Proteome of cultured wild-type mouse embryonic fibroblasts (rows 1–419 of 6707)

Primary fibroblasts were taken from wild-type mouse embryos at embryonic day 12.5 and expanded in serum-containing DMEM. Before lysis, the cells were treated for 4 hours with vehicle (DMSO), with XL01126, or with its cis stereoisomer. XL01126 is a PROTAC that links a LRRK2 kinase ligand to a VHL E3 ligase ligand, which targets LRRK2 for proteasomal degradation, while the cis form cannot engage VHL and serves as a negative control. This page pools all conditions to describe the overall protein content of these cells.

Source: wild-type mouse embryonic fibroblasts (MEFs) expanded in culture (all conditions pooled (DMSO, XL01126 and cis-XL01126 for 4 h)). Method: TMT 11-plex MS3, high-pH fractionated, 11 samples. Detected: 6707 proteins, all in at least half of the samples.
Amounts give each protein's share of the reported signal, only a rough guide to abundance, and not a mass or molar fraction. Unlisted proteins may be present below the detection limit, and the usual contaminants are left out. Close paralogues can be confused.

rank	gene_name	accession	description	abundance (ppm)
1	Actb	P60710	Actin, cytoplasmic 1	27000
2	Myh9	Q8VDD5	Myosin-9	17000
3	Tpm1	P58771	Tropomyosin alpha-1 chain	13000
4	Vim	P20152	Vimentin	10000
5	Flnb	Q80X90	Filamin-B	10000
6	Eef1a1	P10126	Elongation factor 1-alpha 1	8700
7	Flna	Q8BTM8	Filamin-A	7900
8	Fn1	P11276	Fibronectin	6400
9	Myh10	Q61879	Myosin-10	6300
10	Gapdh	P16858	Glyceraldehyde-3-phosphate dehydrogenase	6300
11	Hspa5	P20029	Endoplasmic reticulum chaperone BiP	6000
12	Plec	Q9QXS1	Plectin	5700
13	Tagln	P37804	Transgelin	5400
14	Serpinh1	P19324	Serpin H1	5300
15	Tln1	P26039	Talin-1	5100
16	P4hb	P09103	Protein disulfide-isomerase	5100
17	Thbs1	P35441	Thrombospondin-1	5000
18	Dync1h1	Q9JHU4	Cytoplasmic dynein 1 heavy chain 1	5000
19	Vcl	Q64727	Vinculin	4900
20	Msn	P26041	Moesin	4700
21	Eno1	P17182	Alpha-enolase	4600
22	Eef2	P58252	Elongation factor 2	4500
23	Tubb4b/Tubb4a	P68372	Tubulin beta-4B chain	4400
24	Hsp90ab1	P11499	Heat shock protein HSP 90-beta	4400
25	Hspa8	P63017	Heat shock cognate 71 kDa protein	4300
26	Slc25a4	P48962	ADP/ATP translocase 1	4200
27	H1-4	P43274	Histone H1.4	4100
28	Hsp90b1	P08113	Endoplasmin	4000
29	Anxa1	P10107	Annexin A1	3900
30	Pdia3	P27773	Protein disulfide-isomerase A3	3700
31	Ppia	P17742	Peptidyl-prolyl cis-trans isomerase A	3600
32	Anxa6	P14824	Annexin A6	3600
33	Anxa2	P07356	Annexin A2	3500
34	Tuba1c	P68373	Tubulin alpha-1C chain	3500
35	Pkm	P52480	Pyruvate kinase PKM	3300
36	Actn4	P57780	Alpha-actinin-4	3200
37	Actn1	Q7TPR4	Alpha-actinin-1	3100
38	Ncl	P09405	Nucleolin	3100
39	Rrbp1	Q99PL5	Ribosome-binding protein 1	2900
40	Hist1h2bp/H2bc12/H2bc3/…	Q8CGP2	Histone H2B type 1-P	2900
41	Iqgap1	Q9JKF1	Ras GTPase-activating-like protein IQGAP1	2800
42	H2ax	P27661	Histone H2AX	2800
43	Cltc	Q68FD5	Clathrin heavy chain 1	2700
44	Col1a1	P11087	Collagen alpha-1(I) chain	2500
45	Lmna	P48678	Prelamin-A/C	2500
46	Sptan1	P16546	Spectrin alpha chain, non-erythrocytic 1	2500
47	Lgals1	P16045	Galectin-1	2400
48	Tpm4	Q6IRU2	Tropomyosin alpha-4 chain	2300
49	Vcp	Q01853	Transitional endoplasmic reticulum ATPase	2300
50	Gsn	P13020	Gelsolin	2200
51	Acta2	P62737	Actin, aortic smooth muscle	2100
52	Ckap4	Q8BMK4	Cytoskeleton-associated protein 4	2100
53	Sptbn1	Q62261	Spectrin beta chain, non-erythrocytic 1	2100
54	Ldha	P06151	L-lactate dehydrogenase A chain	2000
55	Calr	P14211	Calreticulin	2000
56	Cfl1	P18760	Cofilin-1	2000
57	Anxa5	P48036	Annexin A5	2000
58	S100a6	P14069	Protein S100-A6	2000
59	Tagln2	Q9WVA4	Transgelin-2	2000
60	Fasn	P19096	Fatty acid synthase	1900
61	Cct8	P42932	T-complex protein 1 subunit theta	1900
62	Aldoa	P05064	Fructose-bisphosphate aldolase A	1900
63	Rpl29	P47915	Large ribosomal subunit protein eL29	1900
64	Pfn1	P62962	Profilin-1	1900
65	Uba1	Q02053	Ubiquitin-like modifier-activating enzyme 1	1900
66	Atp5f1a	Q03265	ATP synthase F(1) complex subunit alpha, mitochondrial	1800
67	Ywhae	P62259	14-3-3 protein epsilon	1800
68	Pgk1	P09411	Phosphoglycerate kinase 1	1800
69	Hnrnpk	P61979	Heterogeneous nuclear ribonucleoprotein K	1800
70	Col1a2	Q01149	Collagen alpha-2(I) chain	1700
71	Pls3	Q99K51	Plastin-3	1700
72	Pdia4	P08003	Protein disulfide-isomerase A4	1600
73	Hspd1	P63038	60 kDa heat shock protein, mitochondrial	1600
74	Myo1c	Q9WTI7	Unconventional myosin-Ic	1600
75	Hspa4	Q61316	Heat shock 70 kDa protein 4	1500
76	Cavin1	O54724	Caveolae-associated protein 1	1500
77	Myof	Q69ZN7	Myoferlin	1500
78	H4c1	P62806	Histone H4	1500
79	Hdlbp	Q8VDJ3	Vigilin	1500
80	Cct2	P80314	T-complex protein 1 subunit beta	1500
81	Lrp1	Q91ZX7	Prolow-density lipoprotein receptor-related protein 1	1400
82	Hspa9	P38647	Stress-70 protein, mitochondrial	1400
83	Cnn1	Q08091	Calponin-1	1400
84	Rpsa	P14206	Small ribosomal subunit protein uS2	1400
85	Hnrnpa3	Q8BG05	Heterogeneous nuclear ribonucleoprotein A3	1400
86	Calu	O35887	Calumenin	1400
87	Mdh2	P08249	Malate dehydrogenase, mitochondrial	1400
88	Prdx1	P35700	Peroxiredoxin-1	1400
89	Cap1	P40124	Adenylyl cyclase-associated protein 1	1400
90	Cct5	P80316	T-complex protein 1 subunit epsilon	1400
91	Col12a1	Q60847	Collagen alpha-1(XII) chain	1400
92	Septin7	O55131	Septin-7	1400
93	Rpl3	P27659	Large ribosomal subunit protein uL3	1300
94	Atp5f1b	P56480	ATP synthase F(1) complex catalytic subunit beta, mitochondrial	1300
95	Macf1	Q9QXZ0	Microtubule-actin cross-linking factor 1, isoforms 1/2/3/4	1300
96	Rplp0	P14869	Large ribosomal subunit protein uL10	1300
97	Pdlim5	Q8CI51	PDZ and LIM domain protein 5	1300
98	Tpm2	P58774	Tropomyosin beta chain	1300
99	Pdcd6ip	Q9WU78	Programmed cell death 6-interacting protein	1300
100	Eef1g	Q9D8N0	Elongation factor 1-gamma	1200
101	Eif4a1	P60843	Eukaryotic initiation factor 4A-I	1200
102	Rpl10a	P53026	Large ribosomal subunit protein uL1	1200
103	Fscn1	Q61553	Fascin	1200
104	Prdx2	Q61171	Peroxiredoxin-2	1200
105	P4ha1	Q60715	Prolyl 4-hydroxylase subunit alpha-1	1200
106	Eprs1	Q8CGC7	Bifunctional glutamate/proline--tRNA ligase	1200
107	Ddx3x/D1Pas1	Q62167	ATP-dependent RNA helicase DDX3X	1200
108	Cct4	P80315	T-complex protein 1 subunit delta	1200
109	Copa	Q8CIE6	Coatomer subunit alpha	1200
110	Kif5b	Q61768	Kinesin-1 heavy chain	1100
111	Tkt	P40142	Transketolase	1100
112	Rps3	P62908	Small ribosomal subunit protein uS3	1100
113	Rps2	P25444	Small ribosomal subunit protein uS5	1100
114	Rpl9	P51410	Large ribosomal subunit protein uL6	1100
115	Rpl4	Q9D8E6	Large ribosomal subunit protein uL4	1100
116	Map4	P27546	Microtubule-associated protein 4	1100
117	Vdac1	Q60932	Non-selective voltage-gated ion channel VDAC1	1100
118	Hadha	Q8BMS1	Trifunctional enzyme subunit alpha, mitochondrial	1100
119	Tpm3	P21107	Tropomyosin alpha-3 chain	1100
120	Tars1	Q9D0R2	Threonine--tRNA ligase 1, cytoplasmic	1100
121	Rpl18a	P62717	Large ribosomal subunit protein eL20	1100
122	Cct7	P80313	T-complex protein 1 subunit eta	1100
123	Fermt2	Q8CIB5	Fermitin family homolog 2	1100
124	Phgdh	Q61753	D-3-phosphoglycerate dehydrogenase	1100
125	Arhgdia	Q99PT1	Rho GDP-dissociation inhibitor 1	1100
126	Gcn1	E9PVA8	Stalled ribosome sensor GCN1	1100
127	Map1b	P14873	Microtubule-associated protein 1B	1100
128	Basp1	Q91XV3	Brain acid soluble protein 1	1100
129	Stip1	Q60864	Stress-induced-phosphoprotein 1	1100
130	Acly	Q91V92	ATP-citrate synthase	1000
131	Cnn3	Q9DAW9	Calponin-3	1000
132	Dpysl3	Q62188	Dihydropyrimidinase-related protein 3	1000
133	Rpl6	P47911	Large ribosomal subunit protein eL6	1000
134	Rpn1	Q91YQ5	Dolichyl-diphosphooligosaccharide--protein glycosyltransferase subunit 1	1000
135	Tpi1	P17751	Triosephosphate isomerase	1000
136	Nedd4	P46935	E3 ubiquitin-protein ligase NEDD4	1000
137	Cct6a	P80317	T-complex protein 1 subunit zeta	1000
138	Ctnna1	P26231	Catenin alpha-1	1000
139	Ppib	P24369	Peptidyl-prolyl cis-trans isomerase B	1000
140	Dstn	Q9R0P5	Destrin	1000
141	Lrrc59	Q922Q8	Leucine-rich repeat-containing protein 59	990
142	Copb2	O55029	Coatomer subunit beta'	990
143	Rpl5	P47962	Large ribosomal subunit protein uL18	990
144	Rps7	P62082	Small ribosomal subunit protein eS7	990
145	Iars1	Q8BU30	Isoleucine--tRNA ligase, cytoplasmic	980
146	Atp2a2	O55143	Sarcoplasmic/endoplasmic reticulum calcium ATPase 2	980
147	Rps4x	P62702	Small ribosomal subunit protein eS4	970
148	Clic1	Q9Z1Q5	Chloride intracellular channel protein 1	970
149	Serbp1	Q9CY58	SERPINE1 mRNA-binding protein 1	970
150	Tubb5	P99024	Tubulin beta-5 chain	960
151	Hspg2	Q05793	Basement membrane-specific heparan sulfate proteoglycan core protein	960
152	Aldh18a1	Q9Z110	Delta-1-pyrroline-5-carboxylate synthase	960
153	Wdr1	O88342	WD repeat-containing protein 1	960
154	Ctnnd1	P30999	Catenin delta-1	960
155	Copb1	Q9JIF7	Coatomer subunit beta	960
156	S100a11	P50543	Protein S100-A11	950
157	Snd1	Q78PY7	Staphylococcal nuclease domain-containing protein 1	950
158	Anxa3	O35639	Annexin A3	950
159	Prep	Q9QUR6	Prolyl endopeptidase	940
160	Hnrnpa2b1	O88569	Heterogeneous nuclear ribonucleoproteins A2/B1	940
161	Fbln2	P37889	Fibulin-2	940
162	Arf1/Arf3	P84078	ADP-ribosylation factor 1	930
163	Plod2	Q9R0B9	Procollagen-lysine,2-oxoglutarate 5-dioxygenase 2	930
164	Gdi2	Q61598	Rab GDP dissociation inhibitor beta	930
165	Ktn1	Q61595	Kinectin	930
166	Hsp90aa1	P07901	Heat shock protein HSP 90-alpha	920
167	Pgam1	Q9DBJ1	Phosphoglycerate mutase 1	910
168	Ywhaz	P63101	14-3-3 protein zeta/delta	910
169	Kpnb1	P70168	Importin subunit beta-1	910
170	Tcp1	P11983	T-complex protein 1 subunit alpha	910
171	Rars1	Q9D0I9	Arginine--tRNA ligase, cytoplasmic	910
172	Hnrnpu	Q8VEK3	Heterogeneous nuclear ribonucleoprotein U	910
173	Pabpc1	P29341	Polyadenylate-binding protein 1	910
174	Hnrnpm	Q9D0E1	Heterogeneous nuclear ribonucleoprotein M	900
175	H1-5	P43276	Histone H1.5	890
176	Itgb1	P09055	Integrin beta-1	890
177	Eef1b	O70251	Elongation factor 1-beta	890
178	Tmed10	Q9D1D4	Transmembrane emp24 domain-containing protein 10	890
179	Sec31a	Q3UPL0	Protein transport protein Sec31A	890
180	Psat1	Q99K85	Phosphoserine aminotransferase	890
181	Rplp2	P99027	Large ribosomal subunit protein P2	880
182	Hyou1	Q9JKR6	Hypoxia up-regulated protein 1	880
183	Aars1	Q8BGQ7	Alanine--tRNA ligase, cytoplasmic	880
184	Aco2	Q99KI0	Aconitate hydratase, mitochondrial	870
185	Hsph1	Q61699	Heat shock protein 105 kDa	870
186	Ssb	P32067	Lupus La protein homolog	870
187	Psma1	Q9R1P4	Proteasome subunit alpha type-1	860
188	Rps3a	P97351	Small ribosomal subunit protein eS1	850
189	Lars1	Q8BMJ2	Leucine--tRNA ligase, cytoplasmic	850
190	Cct3	P80318	T-complex protein 1 subunit gamma	850
191	Pdia6	Q922R8	Protein disulfide-isomerase A6	850
192	Atp1a1	Q8VDN2	Sodium/potassium-transporting ATPase subunit alpha-1	840
193	Syncrip	Q7TMK9	Heterogeneous nuclear ribonucleoprotein Q	830
194	Eif2s1	Q6ZWX6	Eukaryotic translation initiation factor 2 subunit 1	830
195	Eif3a	P23116	Eukaryotic translation initiation factor 3 subunit A	830
196	Rpl23a	P62751	Large ribosomal subunit protein uL23	830
197	Uggt1	Q6P5E4	UDP-glucose:glycoprotein glucosyltransferase 1	820
198	Cand1	Q6ZQ38	Cullin-associated NEDD8-dissociated protein 1	820
199	Hnrnpab	Q99020	Heterogeneous nuclear ribonucleoprotein A/B	810
200	Pcbp1	P60335	Poly(rC)-binding protein 1	810
201	Nes	Q6P5H2	Nestin	800
202	Tpr	F6ZDS4	Nucleoprotein TPR	800
203	Col5a2	Q3U962	Collagen alpha-2(V) chain	800
204	Ap2b1	Q9DBG3	AP-2 complex subunit beta	800
205	Lmbrd2	Q8C561	G-protein coupled receptor-associated protein LMBRD2	800
206	Zyx	Q62523	Zyxin	790
207	Ehd1	Q9WVK4	EH domain-containing protein 1	790
208	Fkbp9	Q9Z247	Peptidyl-prolyl cis-trans isomerase FKBP9	790
209	Oat	P29758	Ornithine aminotransferase, mitochondrial	770
210	Dpysl2	O08553	Dihydropyrimidinase-related protein 2	770
211	Copg1	Q9QZE5	Coatomer subunit gamma-1	770
212	Serpinb6	Q60854	Serpin B6	770
213	Cspg4	Q8VHY0	Chondroitin sulfate proteoglycan 4	770
214	Rps27a/Ubb/Ubc	P62983	Ubiquitin-ribosomal protein eS31 fusion protein	770
215	Arcn1	Q5XJY5	Coatomer subunit delta	760
216	Rps20	P60867	Small ribosomal subunit protein uS10	760
217	Eif5a	P63242	Eukaryotic translation initiation factor 5A-1	760
218	Rpl7	P14148	Large ribosomal subunit protein uL30	750
219	Idh1	O88844	Isocitrate dehydrogenase [NADP] cytoplasmic	750
220	Eif4g1	Q6NZJ6	Eukaryotic translation initiation factor 4 gamma 1	750
221	Lrpprc	Q6PB66	Leucine-rich PPR motif-containing protein, mitochondrial	740
222	Rps9	Q6ZWN5	Small ribosomal subunit protein uS4	730
223	Gpi	P06745	Glucose-6-phosphate isomerase	720
224	Capn2	O08529	Calpain-2 catalytic subunit	720
225	Fh	P97807	Fumarate hydratase, mitochondrial	720
226	Rps13	P62301	Small ribosomal subunit protein uS15	720
227	Hnrnpf	Q9Z2X1	Heterogeneous nuclear ribonucleoprotein F	720
228	Ass1	P16460	Argininosuccinate synthase	710
229	Eif5b	Q05D44	Eukaryotic translation initiation factor 5B	710
230	Snrnp200	Q6P4T2	U5 small nuclear ribonucleoprotein 200 kDa helicase	710
231	Canx	P35564	Calnexin	710
232	Got2	P05202	Aspartate aminotransferase, mitochondrial	710
233	Prdx5	P99029	Peroxiredoxin-5, mitochondrial	710
234	Nme1	P15532	Nucleoside diphosphate kinase A	710
235	Cs	Q9CZU6	Citrate synthase, mitochondrial	710
236	Palld	Q9ET54	Palladin	700
237	Nars1	Q8BP47	Asparagine--tRNA ligase, cytoplasmic	700
238	Cad	B2RQC6	Multifunctional protein CAD	700
239	Npepps	Q11011	Puromycin-sensitive aminopeptidase	700
240	Mvp	Q9EQK5	Major vault protein	700
241	Nme2	Q01768	Nucleoside diphosphate kinase B	690
242	Igf2r	Q07113	Cation-independent mannose-6-phosphate receptor	690
243	Atic	Q9CWJ9	Bifunctional purine biosynthesis protein ATIC	690
244	Tpp2	Q64514	Tripeptidyl-peptidase 2	690
245	Psmc3	O88685	26S proteasome regulatory subunit 6A	680
246	Mybbp1a	Q7TPV4	Myb-binding protein 1A	680
247	Fdps	Q920E5	Farnesyl pyrophosphate synthase	680
248	Pygb	Q8CI94	Glycogen phosphorylase, brain form	680
249	Psmd11	Q8BG32	26S proteasome non-ATPase regulatory subunit 11	670
250	Ncam1	P13595	Neural cell adhesion molecule 1	670
251	Ap2a1	P17426	AP-2 complex subunit alpha-1	670
252	Rpn2	Q9DBG6	Dolichyl-diphosphooligosaccharide--protein glycosyltransferase subunit 2	670
253	Niban2	Q8R1F1	Protein Niban 2	670
254	Ipo5	Q8BKC5	Importin-5	670
255	Psmd3	P14685	26S proteasome non-ATPase regulatory subunit 3	670
256	H1-3	P43277	Histone H1.3	670
257	Col5a1	O88207	Collagen alpha-1(V) chain	670
258	Rcc2	Q8BK67	Protein RCC2	660
259	Cav1	P49817	Caveolin-1	660
260	Rpl7a	P12970	Large ribosomal subunit protein eL8	660
261	Cttn	Q60598	Src substrate cortactin	660
262	Rps10	P63325	Small ribosomal subunit protein eS10	660
263	Rps21	Q9CQR2	Small ribosomal subunit protein eS21	660
264	Vdac2	Q60930	Non-selective voltage-gated ion channel VDAC2	660
265	Hspb1	P14602	Heat shock protein beta-1	650
266	Ralgapa1	Q6GYP7	Ral GTPase-activating protein subunit alpha-1	650
267	Rps11	P62281	Small ribosomal subunit protein uS17	650
268	Gars1	Q9CZD3	Glycine--tRNA ligase	640
269	Pgd	Q9DCD0	6-phosphogluconate dehydrogenase, decarboxylating	640
270	Septin2	P42208	Septin-2	630
271	Sars1	P26638	Serine--tRNA ligase, cytoplasmic	630
272	Dpp3	Q99KK7	Dipeptidyl peptidase 3	630
273	Shmt2	Q9CZN7	Serine hydroxymethyltransferase, mitochondrial	630
274	Esyt1	Q3U7R1	Extended synaptotagmin-1	630
275	Itgav	P43406	Integrin alpha-V	620
276	Ppp2r1a	Q76MZ3	Serine/threonine-protein phosphatase 2A 65 kDa regulatory subunit A alpha isoform	620
277	Trim28	Q62318	Transcription intermediary factor 1-beta	620
278	Myl12b	Q3THE2	Myosin regulatory light chain 12B	620
279	Txndc5	Q91W90	Thioredoxin domain-containing protein 5	620
280	Sfpq	Q8VIJ6	Splicing factor, proline- and glutamine-rich	620
281	Ctsd	P18242	Cathepsin D	620
282	Nono	Q99K48	Non-POU domain-containing octamer-binding protein	620
283	Vdac3	Q60931	Non-selective voltage-gated ion channel VDAC3	620
284	Yars1	Q91WQ3	Tyrosine--tRNA ligase, cytoplasmic	620
285	Rpl8	P62918	Large ribosomal subunit protein uL2	610
286	Rpl23	P62830	Large ribosomal subunit protein uL14	610
287	Fkbp10	Q61576	Peptidyl-prolyl cis-trans isomerase FKBP10	610
288	Ganab	Q8BHN3	Neutral alpha-glucosidase AB	610
289	Epb41l2	O70318	Band 4.1-like protein 2	610
290	Ranbp2	Q9ERU9	E3 SUMO-protein ligase RanBP2	610
291	Lmnb1	P14733	Lamin-B1	610
292	Rpl32	P62911	Large ribosomal subunit protein eL32	610
293	Ubr4	A2AN08	E3 ubiquitin-protein ligase UBR4	610
294	Ddx1	Q91VR5	ATP-dependent RNA helicase DDX1	610
295	Prpf8	Q99PV0	Pre-mRNA-processing-splicing factor 8	600
296	Eif3c	Q8R1B4	Eukaryotic translation initiation factor 3 subunit C	600
297	Psmd1	Q3TXS7	26S proteasome non-ATPase regulatory subunit 1	600
298	Pa2g4	P50580	Proliferation-associated protein 2G4	600
299	Npm1	Q61937	Nucleophosmin	600
300	Lamb1	P02469	Laminin subunit beta-1	600
301	Me1	P06801	NADP-dependent malic enzyme	600
302	Clip1	Q922J3	CAP-Gly domain-containing linker protein 1	590
303	Tmed2	Q9R0Q3	Transmembrane emp24 domain-containing protein 2	590
304	Hmgb1	P63158	High mobility group protein B1	590
305	Il1rn	P25085	Interleukin-1 receptor antagonist protein	590
306	Rnh1	Q91VI7	Ribonuclease inhibitor	590
307	Hnrnpa1	P49312	Heterogeneous nuclear ribonucleoprotein A1	590
308	Hist1h2ap/Hist1h2ao/Hist1h2an/…	C0HKE9	Histone H2A type 1-P	590
309	Psmc2	P46471	26S proteasome regulatory subunit 7	590
310	Ephx1	Q9D379	Epoxide hydrolase 1	590
311	Vars1	Q9Z1Q9	Valine--tRNA ligase	590
312	Rpl31	P62900	Large ribosomal subunit protein eL31	590
313	Akr1a1	Q9JII6	Aldo-keto reductase family 1 member A1	580
314	Sdhb	Q9CQA3	Succinate dehydrogenase [ubiquinone] iron-sulfur subunit, mitochondrial	580
315	Tpt1	P63028	Translationally-controlled tumor protein	580
316	Eea1	Q8BL66	Early endosome antigen 1	580
317	Dlat	Q8BMF4	Dihydrolipoyllysine-residue acetyltransferase component of pyruvate dehydrogenase complex, mitochondrial	580
318	Ehd2	Q8BH64	EH domain-containing protein 2	580
319	Pdxdc1	Q99K01	Pyridoxal-dependent decarboxylase domain-containing protein 1	580
320	Gnb1	P62874	Guanine nucleotide-binding protein G(I)/G(S)/G(T) subunit beta-1	570
321	Psmd2	Q8VDM4	26S proteasome non-ATPase regulatory subunit 2	570
322	Rpl15	Q9CZM2	Large ribosomal subunit protein eL15	570
323	Rps8	P62242	Small ribosomal subunit protein eS8	570
324	Mdh1	P14152	Malate dehydrogenase, cytoplasmic	570
325	Rock2	P70336	Rho-associated protein kinase 2	570
326	Myo1b	P46735	Unconventional myosin-Ib	570
327	Dctn1	O08788	Dynactin subunit 1	570
328	H3c2	P84228	Histone H3.2	570
329	Scfd1	Q8BRF7	Sec1 family domain-containing protein 1	560
330	Ilk	O55222	Scaffold protein ILK	560
331	Rack1	P68040	Small ribosomal subunit protein RACK1	560
332	Rpl13a	P19253	Large ribosomal subunit protein uL13	560
333	Immt	Q8CAQ8	MICOS complex subunit Mic60	560
334	Cnn2	Q08093	Calponin-2	560
335	Paics	Q9DCL9	Bifunctional phosphoribosylaminoimidazole carboxylase/phosphoribosylaminoimidazole succinocarboxamide synthetase	560
336	Glrx3	Q9CQM9	Glutaredoxin-3	560
337	Septin11	Q8C1B7	Septin-11	560
338	Mthfd1	Q922D8	C-1-tetrahydrofolate synthase, cytoplasmic	550
339	Gart	Q64737	Trifunctional purine biosynthetic protein adenosine-3	550
340	Tnc	Q80YX1	Tenascin	550
341	Actr3	Q99JY9	Actin-related protein 3	550
342	Mapk1	P63085	Mitogen-activated protein kinase 1	550
343	Igf2bp1	O88477	Insulin-like growth factor 2 mRNA-binding protein 1	540
344	Ogdh	Q60597	2-oxoglutarate dehydrogenase complex component E1	540
345	Psmc5	P62196	26S proteasome regulatory subunit 8	540
346	Rps17	P63276	Small ribosomal subunit protein eS17	540
347	Pdlim1	O70400	PDZ and LIM domain protein 1	540
348	Tufm	Q8BFR5	Elongation factor Tu, mitochondrial	540
349	Asns	Q61024	Asparagine synthetase [glutamine-hydrolyzing]	540
350	Usp9x	P70398	Ubiquitin carboxyl-terminal hydrolase 9X	540
351	Vps35	Q9EQH3	Vacuolar protein sorting-associated protein 35	540
352	Hnrnpc	Q9Z204	Heterogeneous nuclear ribonucleoproteins C1/C2	540
353	Ptbp1	P17225	Polypyrimidine tract-binding protein 1	540
354	Lta4h	P24527	Leukotriene A-4 hydrolase	540
355	Dld	O08749	Dihydrolipoyl dehydrogenase, mitochondrial	530
356	Prmt1	Q9JIF0	Protein arginine N-methyltransferase 1	530
357	Glud1	P26443	Glutamate dehydrogenase 1, mitochondrial	530
358	Usp5	P56399	Ubiquitin carboxyl-terminal hydrolase 5	530
359	Bcap31	Q61335	B-cell receptor-associated protein 31	530
360	Plod1	Q9R0E2	Procollagen-lysine,2-oxoglutarate 5-dioxygenase 1	530
361	Naa15	Q80UM3	N-alpha-acetyltransferase 15, NatA auxiliary subunit	530
362	Rpl21	O09167	Large ribosomal subunit protein eL21	530
363	Farp1	F8VPU2	FERM, ARHGEF and pleckstrin domain-containing protein 1	530
364	Anxa8	O35640	Annexin A8	530
365	Numa1	E9Q7G0	Nuclear mitotic apparatus protein 1	530
366	Ap2a2	P17427	AP-2 complex subunit alpha-2	530
367	Nomo1	Q6GQT9	BOS complex subunit NOMO1	530
368	Ckap5	A2AGT5	Cytoskeleton-associated protein 5	530
369	Rps18	P62270	Small ribosomal subunit protein uS13	530
370	Ide	Q9JHR7	Insulin-degrading enzyme	530
371	Itga11	P61622	Integrin alpha-11	530
372	Etfa	Q99LC5	Electron transfer flavoprotein subunit alpha, mitochondrial	530
373	Rab6a	P35279	Ras-related protein Rab-6A	530
374	Ptgis	O35074	Prostacyclin synthase	520
375	Abce1	P61222	ATP-binding cassette sub-family E member 1	520
376	Oxct1	Q9D0K2	Succinyl-CoA:3-ketoacid coenzyme A transferase 1, mitochondrial	520
377	Rpl27	P61358	Large ribosomal subunit protein eL27	520
378	Psmc4	P54775	26S proteasome regulatory subunit 6B	520
379	Ezr	P26040	Ezrin	520
380	Taldo1	Q93092	Transaldolase	520
381	Rpl12	P35979	Large ribosomal subunit protein uL11	520
382	Myl6	Q60605	Myosin light polypeptide 6	510
383	Rps24	P62849	Small ribosomal subunit protein eS24	510
384	Hspa1a/Hspa1b	Q61696	Heat shock 70 kDa protein 1A	510
385	Dynll1	P63168	Dynein light chain 1, cytoplasmic	510
386	Psmd6	Q99JI4	26S proteasome non-ATPase regulatory subunit 6	510
387	Impdh2	P24547	Inosine-5'-monophosphate dehydrogenase 2	500
388	Ikbip	Q9DBZ1	Inhibitor of nuclear factor kappa-B kinase-interacting protein	500
389	Dhx9	O70133	ATP-dependent RNA helicase A	500
390	Gls	D3Z7P3	Glutaminase kidney isoform, mitochondrial	500
391	Ilf3	Q9Z1X4	Interleukin enhancer-binding factor 3	500
392	Ppp1r12a	Q9DBR7	Protein phosphatase 1 regulatory subunit 12A	500
393	Erp44	Q9D1Q6	Endoplasmic reticulum resident protein 44	500
394	Txn	P10639	Thioredoxin	500
395	Lap3	Q9CPY7	Cytosol aminopeptidase	490
396	Plod3	Q9R0E1	Multifunctional procollagen lysine hydroxylase and glycosyltransferase LH3	490
397	Rpl13	P47963	Large ribosomal subunit protein eL13	490
398	Rpl17	Q9CPR4	Large ribosomal subunit protein uL22	490
399	Ddx39b	Q9Z1N5	Spliceosome RNA helicase Ddx39b	490
400	Psma5	Q9Z2U1	Proteasome subunit alpha type-5	490
401	Acot9/Acot10	Q9R0X4	Acyl-coenzyme A thioesterase 9, mitochondrial	490
402	Esd	Q9R0P3	S-formylglutathione hydrolase	490
403	Rps16	P14131	Small ribosomal subunit protein uS9	490
404	Dctn2	Q99KJ8	Dynactin subunit 2	480
405	Ddx21	Q9JIK5	Nucleolar RNA helicase 2	480
406	Ube2n	P61089	Ubiquitin-conjugating enzyme E2 N	480
407	Pakap	O54931	PALM2-AKAP2 fusion protein	480
408	Ckb	Q04447	Creatine kinase B-type	480
409	Cast	P51125	Calpastatin	480
410	Cnbp	P53996	CCHC-type zinc finger nucleic acid binding protein	480
411	Mthfd1l	Q3V3R1	Monofunctional C1-tetrahydrofolate synthase, mitochondrial	480
412	Cdh11	P55288	Cadherin-11	480
413	Adss2	P46664	Adenylosuccinate synthetase isozyme 2	470
414	Rab14	Q91V41	Ras-related protein Rab-14	470
415	Xpo1	Q6P5F9	Exportin-1	470
416	Aldh1l2	Q8K009	Mitochondrial 10-formyltetrahydrofolate dehydrogenase	470
417	Rpl24	Q8BP67	Large ribosomal subunit protein eL24	470
418	Sar1a	P36536	Small COPII coat GTPase SAR1A	470
419	Gfpt1	P47856	Glutamine--fructose-6-phosphate aminotransferase [isomerizing] 1	470

The most abundant proteins are typical of a motile mesenchymal cell: cytoplasmic actin, non-muscle myosins IIA and IIB (Myh9, Myh10), vimentin, tropomyosin, filamins, talin and vinculin. Secretory and matrix machinery is also prominent, including fibronectin, thrombospondin-1, collagen I and its ER chaperone Serpin H1 (HSP47), alongside protein disulfide-isomerases. This fits embryonic fibroblasts that actively make extracellular matrix in culture.